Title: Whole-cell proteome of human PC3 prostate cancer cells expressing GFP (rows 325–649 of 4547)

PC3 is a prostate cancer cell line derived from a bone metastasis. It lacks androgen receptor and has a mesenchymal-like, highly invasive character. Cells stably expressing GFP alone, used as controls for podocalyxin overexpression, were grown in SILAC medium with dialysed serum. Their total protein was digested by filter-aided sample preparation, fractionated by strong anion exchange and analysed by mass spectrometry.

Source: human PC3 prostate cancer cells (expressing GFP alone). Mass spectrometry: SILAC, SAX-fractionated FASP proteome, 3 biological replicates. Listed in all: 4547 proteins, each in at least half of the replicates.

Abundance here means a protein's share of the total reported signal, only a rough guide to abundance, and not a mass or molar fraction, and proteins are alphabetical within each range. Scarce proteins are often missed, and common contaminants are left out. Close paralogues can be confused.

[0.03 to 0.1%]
symbol,protein_id,protein
AARS1,P49588,"Alanine--tRNA ligase, cytoplasmic"
ABCE1,P61221,ATP-binding cassette sub-family E member 1
ACADVL,P49748,"Very long-chain specific acyl-CoA dehydrogenase, mitochondrial"
ACAT1,P24752,"Acetyl-CoA acetyltransferase, mitochondrial"
ACO2,Q99798,"Aconitate hydratase, mitochondrial"
ACOT7,O00154,Cytosolic acyl coenzyme A thioester hydrolase
ADH5,P11766,Alcohol dehydrogenase class-3
ADK,P55263,Adenosine kinase
AGR2,O95994,Anterior gradient protein 2 homolog
AIFM1,O95831,"Apoptosis-inducing factor 1, mitochondrial"
AK2,P54819,"Adenylate kinase 2, mitochondrial"
ALDH18A1,P54886,Delta-1-pyrroline-5-carboxylate synthase
ALDH3A2,P51648,Aldehyde dehydrogenase family 3 member A2
ALDH9A1,P49189,4-trimethylaminobutyraldehyde dehydrogenase
ANPEP,P15144,Aminopeptidase N
ANXA3,P12429,Annexin A3
AP2A1,O95782,AP-2 complex subunit alpha-1
AP2B1,P63010,AP-2 complex subunit beta
AP2M1,Q96CW1,AP-2 complex subunit mu
APEH,P13798,Acylamino-acid-releasing enzyme
APRT,P07741,Adenine phosphoribosyltransferase
ARCN1,P48444,Coatomer subunit delta
ARF1/ARF3,P84077,ADP-ribosylation factor 1
ARHGDIA,P52565,Rho GDP-dissociation inhibitor 1
ARPC1B,O15143,Actin-related protein 2/3 complex subunit 1B
ARPC3,O15145,Actin-related protein 2/3 complex subunit 3
ATP5F1C,P36542,"ATP synthase F(1) complex subunit gamma, mitochondrial"
ATP5MG,O75964,"ATP synthase F(0) complex subunit g, mitochondrial"
ATP5PB,P24539,"ATP synthase peripheral stalk subunit b, mitochondrial"
ATP5PD,O75947,"ATP synthase peripheral stalk subunit d, mitochondrial"
ATP6V1A,P38606,V-type proton ATPase catalytic subunit A
BANF1,O75531,Barrier-to-autointegration factor
BLVRA,P53004,Biliverdin reductase A
BSG,P35613,Basigin
BZW1,Q7L1Q6,eIF5-mimic protein 2
C1QBP,Q07021,"Complement component 1 Q subcomponent-binding protein, mitochondrial"
CACYBP,Q9HB71,Calcyclin-binding protein
CAPG,P40121,Macrophage-capping protein
CAPN1,P07384,Calpain-1 catalytic subunit
CAPZA1,P52907,F-actin-capping protein subunit alpha-1
CAPZB,P47756,F-actin-capping protein subunit beta
CBR1,P16152,Carbonyl reductase [NADPH] 1
CCN1,O00622,CCN family member 1
CDK1,P06493,Cyclin-dependent kinase 1
CKAP5,Q14008,Cytoskeleton-associated protein 5
CLIC4,Q9Y696,Chloride intracellular channel protein 4
CLTA,P09496,Clathrin light chain A
CLTB,P09497,Clathrin light chain B
COPB1,P53618,Coatomer subunit beta
COPG1,Q9Y678,Coatomer subunit gamma-1
COPS3,Q9UNS2,COP9 signalosome complex subunit 3
CORO1B,Q9BR76,Coronin-1B
CORO1C,Q9ULV4,Coronin-1C
COX4I1,P13073,"Cytochrome c oxidase subunit 4 isoform 1, mitochondrial"
CPNE1,Q99829,Copine-1
CRYZ,Q08257,Quinone oxidoreductase
CSDE1,O75534,Cold shock domain-containing protein E1
CTSD,P07339,Cathepsin D
CTTN,Q14247,Src substrate cortactin
CYB5R3,P00387,NADH-cytochrome b5 reductase 3
CYCS,P99999,Cytochrome c
CYRIB,Q9NUQ9,CYFIP-related Rac1 interactor B
DARS1,P14868,"Aspartate--tRNA ligase, cytoplasmic"
DBN1,Q16643,Drebrin
DDOST,P39656,Dolichyl-diphosphooligosaccharide--protein glycosyltransferase 48 kDa subunit
DDX17,Q92841,Probable ATP-dependent RNA helicase DDX17
DDX21,Q9NR30,Nucleolar RNA helicase 2
DDX39A,O00148,ATP-dependent RNA helicase DDX39A
DLAT,P10515,"Dihydrolipoyllysine-residue acetyltransferase component of pyruvate dehydrogenase complex, mitochondrial"
DLD,P09622,"Dihydrolipoyl dehydrogenase, mitochondrial"
DNAJA1,P31689,DnaJ homolog subfamily A member 1
DNAJC9,Q8WXX5,DnaJ homolog subfamily C member 9
DPYSL2,Q16555,Dihydropyrimidinase-related protein 2
DSTN,P60981,Destrin
DTYMK,P23919,Thymidylate kinase
ECHS1,P30084,"Enoyl-CoA hydratase, mitochondrial"
ECI2,O75521,Enoyl-CoA delta isomerase 2
EEF1A2,Q05639,Elongation factor 1-alpha 2
EFTUD2,Q15029,116 kDa U5 small nuclear ribonucleoprotein component
EHD1,Q9H4M9,EH domain-containing protein 1
EHD4,Q9H223,EH domain-containing protein 4
EIF2S2,P20042,Eukaryotic translation initiation factor 2 subunit 2
EIF3C/EIF3CL,Q99613,Eukaryotic translation initiation factor 3 subunit C
EIF3E,P60228,Eukaryotic translation initiation factor 3 subunit E
EIF3F,O00303,Eukaryotic translation initiation factor 3 subunit F
EIF3I,Q13347,Eukaryotic translation initiation factor 3 subunit I
EIF3L,Q9Y262,Eukaryotic translation initiation factor 3 subunit L
EIF3M,Q7L2H7,Eukaryotic translation initiation factor 3 subunit M
EIF4A3,P38919,Eukaryotic initiation factor 4A-III
EIF4G2,P78344,Eukaryotic translation initiation factor 4 gamma 2
EIF5,P55010,Eukaryotic translation initiation factor 5
EIF6,P56537,Eukaryotic translation initiation factor 6
ELAVL1,Q15717,ELAV-like protein 1
ELOB,Q15370,Elongin-B
ELOC,Q15369,Elongin-C
EPHA2,P29317,Ephrin type-A receptor 2
ERH,P84090,Enhancer of rudimentary homolog
ERP29,P30040,Endoplasmic reticulum resident protein 29
ETF1,P62495,Eukaryotic peptide chain release factor subunit 1
ETFA,P13804,"Electron transfer flavoprotein subunit alpha, mitochondrial"
ETFB,P38117,Electron transfer flavoprotein subunit beta
FARSA,Q9Y285,Phenylalanine--tRNA ligase alpha subunit
FARSB,Q9NSD9,Phenylalanine--tRNA ligase beta subunit
FDPS,P14324,Farnesyl pyrophosphate synthase
FEN1,P39748,Flap endonuclease 1
FERMT2,Q96AC1,Fermitin family homolog 2
FHL1,Q13642,Four and a half LIM domains protein 1
FKBP1A,P62942,Peptidyl-prolyl cis-trans isomerase FKBP1A
G3BP1,Q13283,Ras GTPase-activating protein-binding protein 1
GDI1,P31150,Rab GDP dissociation inhibitor alpha
GET3,O43681,ATPase GET3
GFPT1,Q06210,Glutamine--fructose-6-phosphate aminotransferase [isomerizing] 1
GFUS,Q13630,GDP-L-fucose synthase
GLRX3,O76003,Glutaredoxin-3
GOT1,P17174,"Aspartate aminotransferase, cytoplasmic"
GPD2,P43304,"Glycerol-3-phosphate dehydrogenase, mitochondrial"
GRB2,P62993,Growth factor receptor-bound protein 2
H1-0,P07305,Histone H1.0
H2AZ1/H2AZ2,P0C0S5,Histone H2A.Z
HADHB,P55084,"Trifunctional enzyme subunit beta, mitochondrial"
HARS1,P12081,"Histidine--tRNA ligase, cytoplasmic"
HDGF,P51858,Hepatoma-derived growth factor
HDLBP,Q00341,Vigilin
HMGB2,P26583,High mobility group protein B2
HNRNPAB,Q99729,Heterogeneous nuclear ribonucleoprotein A/B
HNRNPH1,P31943,Heterogeneous nuclear ribonucleoprotein H
HNRNPL,P14866,Heterogeneous nuclear ribonucleoprotein L
HNRNPUL2,Q1KMD3,Heterogeneous nuclear ribonucleoprotein U-like protein 2
HP1BP3,Q5SSJ5,Heterochromatin protein 1-binding protein 3
HPCAL1,P37235,Hippocalcin-like protein 1
HPRT1,P00492,Hypoxanthine-guanine phosphoribosyltransferase
HSD17B10,Q99714,3-hydroxyacyl-CoA dehydrogenase type-2
HSD17B4,P51659,Peroxisomal multifunctional enzyme type 2
HUWE1,Q7Z6Z7,E3 ubiquitin-protein ligase HUWE1
IARS1,P41252,"Isoleucine--tRNA ligase, cytoplasmic"
IARS2,Q9NSE4,"Isoleucine--tRNA ligase, mitochondrial"
IMMT,Q16891,MICOS complex subunit MIC60
ITGA3,P26006,Integrin alpha-3
KARS1,Q15046,Lysine--tRNA ligase
KHDRBS1,Q07666,"KH domain-containing, RNA-binding, signal transduction-associated protein 1"
KPNA2,P52292,Importin subunit alpha-1
LACTB2,Q53H82,Endoribonuclease LACTB2
LAP3,P28838,Cytosol aminopeptidase
LARS1,Q9P2J5,"Leucine--tRNA ligase, cytoplasmic"
LGALS3,P17931,Galectin-3
LMAN1,P49257,Protein ERGIC-53
LMAN2,Q12907,Vesicular integral-membrane protein VIP36
LMNB2,Q03252,Lamin-B2
LRRC47,Q8N1G4,Leucine-rich repeat-containing protein 47
MAN2C1,Q9NTJ4,Alpha-mannosidase 2C1
MANF,P55145,Mesencephalic astrocyte-derived neurotrophic factor
MAP1B,P46821,Microtubule-associated protein 1B
MAPRE1,Q15691,Microtubule-associated protein RP/EB family member 1
MARS1,P56192,"Methionine--tRNA ligase, cytoplasmic"
MAT2A,P31153,S-adenosylmethionine synthase isoform type-2
MCM3,P25205,DNA replication licensing factor MCM3
MCM4,P33991,DNA replication licensing factor MCM4
MCM6,Q14566,DNA replication licensing factor MCM6
MIF,P14174,Macrophage migration inhibitory factor
MT2A/MT1X/MT1G,P02795,Metallothionein-2
MTAP,Q13126,S-methyl-5'-thioadenosine phosphorylase
MYDGF,Q969H8,Myeloid-derived growth factor
MYO1C,O00159,Unconventional myosin-Ic
NACA,E9PAV3,"Nascent polypeptide-associated complex subunit alpha, muscle-specific form"
NAMPT,P43490,Nicotinamide phosphoribosyltransferase
NAP1L4,Q99733,Nucleosome assembly protein 1-like 4
NARS1,O43776,"Asparagine--tRNA ligase, cytoplasmic"
NCEH1,Q6PIU2,Neutral cholesterol ester hydrolase 1
NOP56,O00567,Nucleolar protein 56
NRP1,O14786,Neuropilin-1
NSFL1C,Q9UNZ2,NSFL1 cofactor p47
NT5C2,P49902,Cytosolic purine 5'-nucleotidase
OPA1,O60313,"Dynamin-like GTPase OPA1, mitochondrial"
P4HA1,P13674,Prolyl 4-hydroxylase subunit alpha-1
PCBD1,P61457,Pterin-4-alpha-carbinolamine dehydratase
PDHA1,P08559,"Pyruvate dehydrogenase E1 component subunit alpha, somatic form, mitochondrial"
PFDN2,Q9UHV9,Prefoldin subunit 2
PFKL,P17858,"ATP-dependent 6-phosphofructokinase, liver type"
PFKP,Q01813,"ATP-dependent 6-phosphofructokinase, platelet type"
PGLS,O95336,6-phosphogluconolactonase
PGRMC1,O00264,Membrane-associated progesterone receptor component 1
PHB1,P35232,Prohibitin 1
PNP,P00491,Purine nucleoside phosphorylase
PRDX3,P30048,"Thioredoxin-dependent peroxide reductase, mitochondrial"
PRDX4,Q13162,Peroxiredoxin-4
PRKAR1A,P10644,cAMP-dependent protein kinase type I-alpha regulatory subunit
PRPF19,Q9UMS4,Pre-mRNA-processing factor 19
PRPF8,Q6P2Q9,Pre-mRNA-processing-splicing factor 8
PSMA1,P25786,Proteasome subunit alpha type-1
PSMA2,P25787,Proteasome subunit alpha type-2
PSMA3,P25788,Proteasome subunit alpha type-3
PSMB1,P20618,Proteasome subunit beta type-1
PSMB2,P49721,Proteasome subunit beta type-2
PSMB3,P49720,Proteasome subunit beta type-3
PSMB4,P28070,Proteasome subunit beta type-4
PSMB5,P28074,Proteasome subunit beta type-5
PSMB6,P28072,Proteasome subunit beta type-6
PSMC1,P62191,26S proteasome regulatory subunit 4
PSMC2,P35998,26S proteasome regulatory subunit 7
PSMC4,P43686,26S proteasome regulatory subunit 6B
PSMC5,P62195,26S proteasome regulatory subunit 8
PSMD1,Q99460,26S proteasome non-ATPase regulatory subunit 1
PSMD11,O00231,26S proteasome non-ATPase regulatory subunit 11
PSMD13,Q9UNM6,26S proteasome non-ATPase regulatory subunit 13
PSMD3,O43242,26S proteasome non-ATPase regulatory subunit 3
PSMD6,Q15008,26S proteasome non-ATPase regulatory subunit 6
PSME1,Q06323,Proteasome activator complex subunit 1
PTGES3,Q15185,Prostaglandin E synthase 3
PUF60,Q9UHX1,Poly(U)-binding-splicing factor PUF60
RAB11B/RAB11A,Q15907,Ras-related protein Rab-11B
RAB14,P61106,Ras-related protein Rab-14
RAB6A/RAB6B,P20340,Ras-related protein Rab-6A
RANBP1,P43487,Ran-specific GTPase-activating protein
RBM3,P98179,RNA-binding protein 3
RCN1,Q15293,Reticulocalbin-1
RPL14,P50914,Large ribosomal subunit protein eL14
RPL17,P18621,Large ribosomal subunit protein uL22
RPL21,P46778,Large ribosomal subunit protein eL21
RPL22,P35268,Large ribosomal subunit protein eL22
RPL24,P83731,Large ribosomal subunit protein eL24
RPL26,P61254,Large ribosomal subunit protein uL24
RPL27,P61353,Large ribosomal subunit protein eL27
RPL28,P46779,Large ribosomal subunit protein eL28
RPL29,P47914,Large ribosomal subunit protein eL29
RPL34,P49207,Large ribosomal subunit protein eL34
RPL35,P42766,Large ribosomal subunit protein uL29
RPL35A,P18077,Large ribosomal subunit protein eL33
RPL36,Q9Y3U8,Large ribosomal subunit protein eL36
RPL36A/RPL36AL,P83881,Large ribosomal subunit protein eL42
RPL38,P63173,Large ribosomal subunit protein eL38
RPS14,P62263,Small ribosomal subunit protein uS11
RPS17,P08708,Small ribosomal subunit protein eS17
RPS21,P63220,Small ribosomal subunit protein eS21
RPS24,P62847,Small ribosomal subunit protein eS24
RPS28,P62857,Small ribosomal subunit protein eS28
RPS29,P62273,Small ribosomal subunit protein uS14
RTCB,Q9Y3I0,RNA-splicing ligase RtcB homolog
RTRAF,Q9Y224,"RNA transcription, translation and transport factor protein"
RUVBL1,Q9Y265,RuvB-like 1
RUVBL2,Q9Y230,RuvB-like 2
S100A16,Q96FQ6,Protein S100-A16
SACM1L,Q9NTJ5,Phosphatidylinositol-3-phosphatase SAC1
SAR1A,Q9NR31,Small COPII coat GTPase SAR1A
SARS1,P49591,"Serine--tRNA ligase, cytoplasmic"
SCP2,P22307,Sterol carrier protein 2
SDHA,P31040,"Succinate dehydrogenase [ubiquinone] flavoprotein subunit, mitochondrial"
SEC22B,O75396,Vesicle-trafficking protein SEC22b
SEC23A,Q15436,Protein transport protein Sec23A
SEC23B,Q15437,Protein transport protein Sec23B
SEC61A1,P61619,Protein transport protein Sec61 subunit alpha isoform 1
SEC61B,P60468,Protein transport protein Sec61 subunit beta
SELENBP1,Q13228,Methanethiol oxidase
SEPTIN2,Q15019,Septin-2
SEPTIN7,Q16181,Septin-7
SERPINB6,P35237,Serpin B6
SERPINH1,P50454,Serpin H1
SET,Q01105,Protein SET
SF3B1,O75533,Splicing factor 3B subunit 1
SF3B2,Q13435,Splicing factor 3B subunit 2
SF3B3,Q15393,Splicing factor 3B subunit 3
SNRNP200,O75643,U5 small nuclear ribonucleoprotein 200 kDa helicase
SNRPD3,P62318,Small nuclear ribonucleoprotein Sm D3
SNRPE,P62304,Small nuclear ribonucleoprotein E
SORD,Q00796,Sorbitol dehydrogenase
SPAG9,O60271,C-Jun-amino-terminal kinase-interacting protein 4
SRI,P30626,Sorcin
SRM,P19623,Spermidine synthase
SRP14,P37108,Signal recognition particle 14 kDa protein
SRP54,P61011,Signal recognition particle subunit SRP54
SRP68,Q9UHB9,Signal recognition particle subunit SRP68
SRP72,O76094,Signal recognition particle subunit SRP72
SRSF2,Q01130,Serine/arginine-rich splicing factor 2
SRSF7,Q16629,Serine/arginine-rich splicing factor 7
SSB,P05455,Lupus La protein
SSBP1,Q04837,"Single-stranded DNA-binding protein, mitochondrial"
SSR4,P51571,Translocon-associated protein subunit delta
ST13/ST13P5/ST13P4,P50502,Hsc70-interacting protein
STAT1,P42224,Signal transducer and activator of transcription 1-alpha/beta
STRAP,Q9Y3F4,Serine-threonine kinase receptor-associated protein
STT3A,P46977,Dolichyl-diphosphooligosaccharide--protein glycosyltransferase subunit STT3A
SUB1,P53999,Activated RNA polymerase II transcriptional coactivator p15
TBCA,O75347,Tubulin-specific chaperone A
TES,Q9UGI8,Testin
TGM2,P21980,Protein-glutamine gamma-glutamyltransferase 2
TIMM44,O43615,Mitochondrial import inner membrane translocase subunit TIM44
TMA7,Q9Y2S6,Translation machinery-associated protein 7
TMX1,Q9H3N1,Thioredoxin-related transmembrane protein 1
TNPO1,Q92973,Transportin-1
TOMM70,O94826,Mitochondrial import receptor subunit TOM70
TOP1,P11387,DNA topoisomerase 1
TRAP1,Q12931,"Heat shock protein 75 kDa, mitochondrial"
TUBB4B,P68371,Tubulin beta-4B chain
TWF2,Q6IBS0,Twinfilin-2
TXNDC17,Q9BRA2,Thioredoxin domain-containing protein 17
TXNDC5,Q8NBS9,Thioredoxin domain-containing protein 5
TXNL1,O43396,Thioredoxin-like protein 1
U2AF2,P26368,Splicing factor U2AF 65 kDa subunit
UBA6,A0AVT1,Ubiquitin-like modifier-activating enzyme 6
UBE2M,P61081,NEDD8-conjugating enzyme Ubc12
UBE2N/UBE2NL,P61088,Ubiquitin-conjugating enzyme E2 N
UBE2O,Q9C0C9,(E3-independent) E2 ubiquitin-conjugating enzyme
UPF1,Q92900,Regulator of nonsense transcripts 1
UQCRC1,P31930,"Cytochrome b-c1 complex subunit 1, mitochondrial"
UQCRC2,P22695,"Cytochrome b-c1 complex subunit 2, mitochondrial"
USP14,P54578,Ubiquitin carboxyl-terminal hydrolase 14
VAPA,Q9P0L0,Vesicle-associated membrane protein-associated protein A
VAT1,Q99536,Synaptic vesicle membrane protein VAT-1 homolog
VDAC3,Q9Y277,Non-selective voltage-gated ion channel VDAC3
VPS35,Q96QK1,Vacuolar protein sorting-associated protein 35
XPO1,O14980,Exportin-1
YWHAG,P61981,14-3-3 protein gamma
YWHAH,Q04917,14-3-3 protein eta

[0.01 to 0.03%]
gene_name,accession,protein
ABHD10,Q9NUJ1,"Palmitoyl-protein thioesterase ABHD10, mitochondrial"
ADSS2,P30520,Adenylosuccinate synthetase isozyme 2
AIP,O00170,AH receptor-interacting protein
ARPC4,P59998,Actin-related protein 2/3 complex subunit 4
EFHD2,Q96C19,EF-hand domain-containing protein D2
EIF4H,Q15056,Eukaryotic translation initiation factor 4H
IDH2,P48735,"Isocitrate dehydrogenase [NADP], mitochondrial"
MTPN,P58546,Myotrophin
MYO1B,O43795,Unconventional myosin-Ib
RANGAP1,P46060,Ran GTPase-activating protein 1
SUPT16H,Q9Y5B9,FACT complex subunit SPT16
TUBA1C,Q9BQE3,Tubulin alpha-1C chain
YARS1,P54577,"Tyrosine--tRNA ligase, cytoplasmic"